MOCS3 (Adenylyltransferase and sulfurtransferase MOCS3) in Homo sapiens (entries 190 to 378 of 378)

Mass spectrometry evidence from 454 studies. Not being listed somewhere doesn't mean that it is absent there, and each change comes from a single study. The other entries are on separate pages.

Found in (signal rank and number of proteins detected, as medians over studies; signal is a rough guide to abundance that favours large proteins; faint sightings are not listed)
HCT116 cells	no. 3900 of 6700 (16 studies, middle half 3300 to 4000)
iPSC-derived midbrain progenitor cells	no. 3900 of 6700 (1 study)
SNU-C5 cells	no. 4300 of 8000 (1 study)
TEX cells	no. 3900 of 6800 (1 study)
iPSC-derived macrophages	no. 4100 of 7200 (2 studies, 3000 to 5200)
jejunal enterocytes	no. 3800 of 6200 (1 study)
SH-SY5Y cells	no. 4400 of 8400 (9 studies, middle half 4200 to 4800)
SW620 cells	no. 4000 of 6800 (3 studies, 3100 to 4200)
blastocyst	no. 3700 of 5800 (1 study)
double-positive cells	no. 3700 of 5800 (1 study)
MDA-MB-231 cells	no. 4200 of 7700 (5 studies, 2300 to 5400)
exocrine pancreas parenchyma	no. 3700 of 5900 (1 study)
lung tumor	no. 3900 of 6600 (2 studies, 3500 to 4400)
jejunal mucosa	no. 3900 of 6400 (1 study)
colon cancer cells	no. 3800 of 6100 (1 study)
U-87 MG cells	no. 4300 of 7900 (2 studies, 3900 to 4700)
liver	no. 3700 of 5700 (6 studies, 3300 to 4900)
dermal fibroblasts	no. 3700 of 5800 (3 studies, 2200 to 5700)
osteoblasts	no. 4100 of 7100 (1 study)
left atrium	no. 3500 of 5300 (1 study)
CD4+CCR6+ T cells	no. 3400 of 5000 (1 study)
HCT-15 cells	no. 3600 of 5400 (1 study)
ARPE-19 cells	no. 4500 of 8300 (1 study)
tonsil	no. 3500 of 5000 (1 study)
placenta barrier model	no. 4200 of 7000 (1 study)
neurons	no. 3800 of 5800 (1 study)
Ewing sarcoma xenograft tumors (Homo sapiens with Mus musculus)	no. 3700 of 5600 (1 study)
brain organoids (Homo sapiens with Oropouche virus)	no. 3600 of 5200 (1 study)
HFFF2 cells (Homo sapiens with Human betaherpesvirus 5)	no. 4100 of 6800 (1 study)
embryoid bodies	no. 4200 of 7200 (1 study)
MM.1S cells	no. 4200 of 6900 (4 studies, 3600 to 4700)
RCC4 cells	no. 4000 of 6300 (1 study)
cardiac endothelial cells	no. 4600 of 8400 (1 study)
induced pluripotent stem cells	no. 4500 of 8000 (6 studies, 3600 to 5800)
colorectal tumor	no. 4500 of 8000 (2 studies, 4200 to 4900)
Jurkat cells	no. 4200 of 6800 (9 studies, middle half 3700 to 4500)
PC-3 cells	no. 4300 of 7200 (6 studies, 3600 to 5300)
liver endothelial cells	no. 4700 of 8400 (1 study)
embryonic stem cells	no. 4800 of 8900 (3 studies, 4500 to 6100)
Huh7 cells	no. 4800 of 9000 (4 studies, 4300 to 5400)
lung endothelial cells	no. 4700 of 8500 (1 study)
aortic endothelial cells	no. 4700 of 8600 (1 study)
THP-1 macrophages	no. 4100 of 6300 (2 studies, 3600 to 4500)
Ramos cells	no. 4200 of 6600 (1 study)
A549 cells	no. 4400 of 7400 (15 studies, middle half 3500 to 4900)
differentiated neural progenitor cells	no. 3900 of 5900 (1 study)
breast	no. 4200 of 6600 (2 studies, 3800 to 4500)
293T cells (Homo sapiens with Severe acute respiratory syndrome coronavirus 2)	no. 4500 of 7600 (1 study)
vertebra bone marrow	no. 3800 of 5400 (1 study)
blood outgrowth endothelial cells	no. 4700 of 8300 (1 study)
glioblastoma	no. 4700 of 8300 (2 studies, 3800 to 5600)
HUVEC	no. 4500 of 7500 (4 studies, 4100 to 6400)
iPSC-derived microglia	no. 4200 of 6700 (2 studies, 4200 to 4300)
kidney endothelial cells	no. 4800 of 8500 (1 study)
SNU-423 cells	no. 4200 of 6600 (1 study)
skin tumor	no. 4200 of 6500 (1 study)
colon organoids	no. 4500 of 7500 (1 study)
bone marrow mesenchymal stromal cells	no. 4000 of 5800 (1 study)
brain endothelial cells	no. 4800 of 8500 (1 study)
leukemic stem/progenitor cells	no. 4600 of 7800 (1 study)
OECM-1 cells	no. 4300 of 6700 (1 study)
iPSC-derived cardiac cells	no. 4400 of 6800 (1 study)
HMy2.C1R cells	no. 4700 of 7700 (1 study)
H441 cells	no. 4700 of 7700 (2 studies, 4400 to 4900)
293T cells	no. 4600 of 7600 (1 study)
peripheral blood mononuclear cells	no. 4200 of 6300 (1 study)
T-ALL cells	no. 4600 of 7500 (1 study)
DAOY cells	no. 4500 of 7000 (1 study)
KM12SM cells	no. 4400 of 6700 (1 study)
OPM-2 cells	no. 4800 of 8100 (1 study)
QBI-293 cells	no. 4500 of 7000 (1 study)
midbrain organoids	no. 4300 of 6300 (1 study)
MD55A3 cells	no. 4700 of 7700 (1 study)
microglia	no. 4600 of 7200 (1 study)
PANC-1 cells	no. 4900 of 8200 (2 studies, 4100 to 5700)
iPSC-derived endothelial cells	no. 4400 of 6700 (1 study)
A549 cells (Homo sapiens with Influenza A virus)	no. 5100 of 8800 (2 studies, 5000 to 5200)
A549-hACE2 cells	no. 4400 of 6700 (1 study)
A549-hACE2 cells (Homo sapiens with Severe acute respiratory syndrome coronavirus 2)	no. 4400 of 6700 (1 study)
BE(2)-C cells	no. 4700 of 7400 (1 study)
WM239A cells	no. 4600 of 7100 (1 study)
cultured cancer cells	no. 5000 of 8300 (1 study)
lymphoma cell lines	no. 5200 of 9100 (1 study)
K562 cells	no. 5000 of 8100 (5 studies, 2600 to 5700)
NALM-6 cells	no. 5000 of 8100 (1 study)
GAMG cells	no. 4600 of 7000 (2 studies, 4400 to 4800)
NCI-H2030 cells	no. 4900 of 7900 (1 study)
OCI-Ly1 cells	no. 4900 of 7900 (1 study)
Merkel cell carcinoma xenograft tumor (Homo sapiens with Mus musculus)	no. 5700 of 11000 (1 study)
EBC-1 cells	no. 4700 of 7100 (1 study)
THP-1 macrophages (Homo sapiens with Vaccinia virus)	no. 4700 of 7200 (1 study)
kidney tubular epithelial cells	no. 5300 of 9200 (1 study)
organotypic epidermis	no. 4500 of 6700 (1 study)
HAP1 cells	no. 4800 of 7400 (6 studies, 4400 to 5600)
endothelial colony forming cells	no. 5100 of 8300 (1 study)
Huh7 cells (Homo sapiens with Severe acute respiratory syndrome coronavirus 2)	no. 4900 of 7600 (1 study)
SW1990 cells	no. 4700 of 7000 (1 study)
foreskin fibroblasts	no. 4800 of 7200 (1 study)
cardiac organoids	no. 4500 of 6600 (1 study)
BLM cells	no. 4900 of 7700 (1 study)
pericytes	no. 4500 of 6500 (1 study)
A2780 cells	no. 4900 of 7600 (2 studies, 4700 to 5100)
iPSC-derived astrocytes (Homo sapiens with JC polyomavirus)	no. 4900 of 7600 (1 study)
DLD-1 cells	no. 5400 of 8900 (3 studies, 2300 to 5400)
NCI-H660 cells	no. 5500 of 9500 (1 study)
GSC456 glioblastoma stem cells	no. 4800 of 7000 (1 study)
iPSC-derived cardiomyocytes	no. 5400 of 8800 (2 studies, 4400 to 6300)
retinal pigment epithelium	no. 4900 of 7100 (1 study)
SU.86.86 cells	no. 5200 of 7900 (1 study)
LPS141 cells	no. 5400 of 8200 (1 study)
NCI-H1975 cells	no. 5500 of 7900 (1 study)

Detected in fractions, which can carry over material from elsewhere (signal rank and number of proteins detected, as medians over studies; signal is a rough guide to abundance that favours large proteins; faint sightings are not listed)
Jurkat cells, extracellular vesicles	no. 540 of 3600 (1 study)

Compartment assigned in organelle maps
cytosol	U2OS cells, HEK293 cells, SGBS adipocytes, CFBE41o- cells

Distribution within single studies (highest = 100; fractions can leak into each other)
autonomic ganglia cancer cell lines 100, soft tissue cancer cell lines 71, large intestine cancer cell lines 70, thyroid cancer cells 69, down to biliary tract cancer cell lines 29
SK-BR-3 cells 100, MCF7 cells 55, LCC2 cells 47, HCC1569 cells 41, down to HCC70 cells 30
HCC1419 cells 100, MCF7 cells 39, BT-20 cells 35, T47D cells 34, down to CAL-51 cells 18
SUM185PE cells 100, HCC2157 cells 95, HCC1599 cells 73, MDA-MB-453 cells 60, down to MDA-MB-231 cells 45
SK-MEL-3 cells 100, A375 cells 97, G-361 cells 54, SK-MEL-1 cells 43, down to SH-4 cells 41
MOLT-13 cells 100, MOLT-4 cells 94, COG-LL-394h cells 89, MOLT-14 cells 87, down to COG-LL-332h cells 37
KYSE-270 cells 100, COR-L24 cells 88, TT cells 82, SU.86.86 cells 30
CAL-33 cells 100, SK-N-AS cells 89, HEK293T cells 37, Jurkat cells 34
PH5CH hepatocytes 100, HLF cells 80, PLC/PRF/5 cells 78, SNU-182 cells 76, down to Huh7 cells 25
MCF7 cells 100, SK-MEL-147 cells 81, SK-MEL-2 cells 79, NCI-H2030 cells 42, down to K562 cells 26
AsPC-1 cells 100, Panc 10.05 cells 50, HPAC cells 50, SW1990 cells 40, down to PANC-1 cells 20
PH5CH cells 100, HLF cells 80, PLC/PRF/5 cells 78, SNU-182 cells 77, down to PH5CM-LTb1 cells 24

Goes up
SARS-CoV-2 infection (24 h) vs mock, in human Calu-3 cells: 1.6-fold (n=3)
colorectal cancer tumor vs adjacent normal tissue, in colon tissue from colorectal cancer patients: 1.7-fold (n=45)
colorectal cancer vs adenoma, in colorectal carcinoma tissue vs colorectal adenoma tissue: 1.6-fold (n=30)
cortical organoids (BrainPhys medium) vs undifferentiated iPSCs, in 10-week cortical organoids differentiated from human induced pluripotent stem cells vs human induced pluripotent stem cells (UCLiOO017-A-1 line): 2.3-fold (n=3)
neoplastic parenchyma vs histologically healthy acinar parenchyma, in microdissected parenchymal regions of pancreas from pancreatic ductal adenocarcinoma patients: 2.5-fold (n=9)
HNF4A DNA-binding domain deletion vs wild type, at day 9, in hepatic progenitor cells (day 9 of differentiation) derived from human embryonic stem cells: quantified only in Day 9 DBD mutant (n=4)
day 6 vs day 0 of neuronal differentiation, in H9 human embryonic stem cells differentiating into induced neurons by NGN2 induction: 1.3-fold (n=2)
day 8 vs day 0 of neuronal differentiation, in H9 human embryonic stem cells differentiating into induced neurons by NGN2 induction: 1.4-fold (n=2)
day 10 vs day 0 of neuronal differentiation, in H9 human embryonic stem cells differentiating into induced neurons by NGN2 induction: 1.3-fold (n=2)
day 14 of neuronal induction vs undifferentiated iPSCs, in human iPSC-derived cells carrying doxycycline-inducible NGN2, cultured feeder-free: 1.6-fold (n=3)
day 60 vs day 5 of maturation, wild type, in human iPSC-derived cardiomyocytes: 4.1-fold (n=3)
chronic BRAF-inhibitor resistant vs parental, both DMSO-treated, in human K029A melanoma cells: 2.2-fold (n=3)
MALAT1 knockdown vs negative control, in human LM3 hepatocellular carcinoma cells: 1.6-fold (n=3)
day 15 of differentiation vs day 0, wild type, in human LUHMES cells differentiated towards neurons in culture: 1.9-fold (n=3)
BCL2 inhibitor (72 h) vs DMSO, in human high-grade serous ovarian cancer cells: 2.1-fold (n=3)
day 8 vs day 0 of neuronal induction, 3D culture, in human ReNcell neural stem cells differentiated into neurons: 1.4-fold (n=2)
day 18 vs day 0 of neuronal induction, 3D culture, in human ReNcell neural stem cells differentiated into neurons: 1.4-fold (n=2)
MZ1-resistant vs parental, in human SUM159 breast cancer cells: 1.6-fold (n=4)

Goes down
6 Gy irradiation (48 h) vs untreated, in PBRM1 knockout cells, in human 1BR3-hTERT immortalized fibroblasts: 1.3-fold (n=2)
22Rv1 prostate cancer cells vs benign RWPE-1 cells, both in MEM, in human 22Rv1 prostate cancer cells vs human RWPE-1 benign prostate epithelial cells: 1.7-fold (n=3)
3D culture vs 2D adherent culture, control shGFP cells, in human A673 Ewing sarcoma cells: 1.4-fold (n=3)
STBD1 siRNA knockdown vs control siRNA, in human clear cell renal cell carcinoma (ccRCC) cell line cells: 1.7-fold (n=3)
MRPS31 knockout vs wild type, in human HEK293 cells: 1.6-fold (n=4)
COX6B1 knockout vs wild type, in human HEK293 cells: 1.8-fold (n=3)
chronic heat stress 39 °C for 4 days vs 37 °C, wild type, in human HEK293T cells: 1.7-fold (n=3)
chronic heat stress 39 °C for 4 days vs 37 °C, Hsp90β knockout, in human HEK293T cells: 1.6-fold (n=3)
DMAC1 knockout vs wild type, in human HEK293T cells: 1.6-fold (n=3)
HCMV infection (72 h) vs mock, in wild-type cells, in human HFF-1 foreskin fibroblasts: 1.5-fold (n=4)
PSTK knockout vs wild type, both treated with BSO, in human HT-1080 cells: 1.6-fold (n=5)
DMAG-17 (3 days) vs untreated, in proliferative early-passage human IMR90 lung fibroblasts: 2.3-fold (n=3)
induced hepatocytes vs iPSCs, both control, in induced hepatocytes differentiated from human iPSCs in culture vs human induced pluripotent stem cells: quantified only in iPSC control (n=5)
day 7 of differentiation vs day 0 iPSCs, in human Ff-I01 iPSCs differentiated into hepatocyte-like cells in 2D culture: 1.3-fold (n=3)
day 11 of differentiation vs day 0 iPSCs, in human Ff-I01 iPSCs differentiated into hepatocyte-like cells in 2D culture: 1.7-fold (n=3)
day 13 of differentiation vs day 0 iPSCs, in human Ff-I01 iPSCs differentiated into hepatocyte-like cells in 2D culture: 1.9-fold (n=3)
day 17 of differentiation vs day 0 iPSCs, in human Ff-I01 iPSCs differentiated into hepatocyte-like cells in 2D culture: 2.6-fold (n=2)
day 21 of differentiation vs day 0 iPSCs, in human Ff-I01 iPSCs differentiated into hepatocyte-like cells in 2D culture: 1.6-fold (n=3)
LNCaP prostate cancer cells vs benign RWPE-1 cells, both in MEM, in human LNCaP prostate cancer cells vs human RWPE-1 benign prostate epithelial cells: 1.6-fold (n=3)
doxycycline-induced expanded PABPN1 (Ala16) vs vehicle, in cytosolic fraction of human MB135 myoblasts with inducible PABPN1 Ala16: 3.2-fold (n=3)
long-term estrogen-deprived (LTED) vs parental, both serum-starved and unstimulated, in human MCF7 breast cancer cells: 1.5-fold (n=3)
PMA (96 h) vs untreated, in human MO3.13 oligodendroglial cell line: 1.9-fold (n=3)
PC3 prostate cancer cells vs benign RWPE-1 cells, both in MEM, in human PC3 prostate cancer cells vs human RWPE-1 benign prostate epithelial cells: 1.7-fold (n=3)
palbociclib alone (enlarged) vs palbociclib plus Torin1 for 6 days, in human RPE1 cells arrested in G1 with palbociclib: 1.3-fold (n=3)
retinoic acid (7 days) vs vehicle, in human SH-SY5Y neuroblastoma cells: quantified only in vehicle 7 d (n=3)
differentiated vs undifferentiated, wild type, in human SH-SY5Y neuroblastoma cells: 1.6-fold (n=3)
FT671 vs DMSO, undifferentiated, in human SH-SY5Y neuroblastoma cells: 1.8-fold (n=3)
retinoic acid then retinoic acid plus TPA in 10% FBS for 6 days vs undifferentiated, in human SH-SY5Y neuroblastoma cells: 1.8-fold (n=3)
retinoic acid in 3% FBS for 6 days vs undifferentiated, in human SH-SY5Y neuroblastoma cells: 1.9-fold (n=3)
temozolomide for 6 days vs untreated, in human U251 glioblastoma cells under continuous temozolomide treatment: 1.6-fold (n=5)

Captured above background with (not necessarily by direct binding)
BirA*-GR pull-down vs BirA* alone, both vehicle-treated, in BioID streptavidin pull-downs of BirA*-GR from human Flp-In T-REx 293 cells vs streptavidin pull-downs of BirA* control from human Flp-In T-REx 293 cells: 8.2-fold (n=2)
PIH1D1 BioID vs EGFP BioID, with FBS, in streptavidin pull-downs of BioID-labelled proteins from human Flp-In T-REx 293 cells: quantified only in PIH1D1 FBS (n=3)
ADAR1 p110 EAA mutant bait vs GFP control bait, interferon treated, in tagged-bait pull-downs from human Flp-In T-REx 293 cells: quantified only in p110 EAA IFN (n=3)
APEX2-ULK1 vs APEX2 alone, both with FIP200 siRNA, in APEX2 proximity-labelling streptavidin pull-downs from human HEK293 Flp-In T-REx cells: 2.9-fold (n=3)
BirA*-LSD1 pull-down vs BirA*-NLS, in streptavidin pull-downs from human HEK293T cells transiently expressing BirA* fusion proteins: 3.8-fold (n=3)
EV RNA-tagged pull-down vs control, 3 h co-incubation, in RNA-binding protein pull-downs from human Jurkat T cells co-incubated with EVs from RBE cells: 7.9-fold (n=3)
EV RNA-tagged pull-down vs control, 5 h co-incubation, in RNA-binding protein pull-downs from human Jurkat T cells co-incubated with EVs from RBE cells: 4.2-fold (n=3)
ERα BAR vs no-primary-antibody control, in BAR pull-downs from human MCF7 cells: quantified only in ERα BAR (n=3)
APEX2-ULK1 wild type vs APEX2 alone, both tethered to mitochondria, in APEX2 proximity-labelling streptavidin pull-downs from human U2OS Flp-In T-REx cells expressing mitochondria-anchored FRB-FIS1: quantified only in ULK1 wild-type (n=3)
AR pull-down vs normal rabbit serum control pull-down, both with DHT for 2 h, in RIME chromatin pull-downs from human VCaP cells: quantified only in AR DMSO DHT (n=3)

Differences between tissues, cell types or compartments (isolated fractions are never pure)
nucleus vs cytosol, resting cells, in Homo sapiens CD4+ T cells: 6.9-fold lower (n=3)
membrane/organelle fraction vs cytosol, resting cells, in Homo sapiens CD4+ T cells: 4-fold lower (n=3)
microsomes vs cell lysate, in human HEK293T cells expressing cleavable epitope-tagged REEP5: 1.6-fold lower (n=3)

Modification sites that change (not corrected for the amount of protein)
S331 phosphorylation (O95396): 10% serum (10 min) vs untreated, in human ML-1 cells: 8.7-fold lower (n=4)
Y409 phosphotyrosine (O95396): BTK L528W vs wild-type BTK, both DMSO-treated, in human TMD8 lymphoma cells expressing BTK: 2.3-fold lower (n=2)
Y409 phosphotyrosine (O95396): pirtobrutinib vs DMSO in wild-type BTK cells, in human TMD8 lymphoma cells expressing BTK: 2-fold lower (n=2)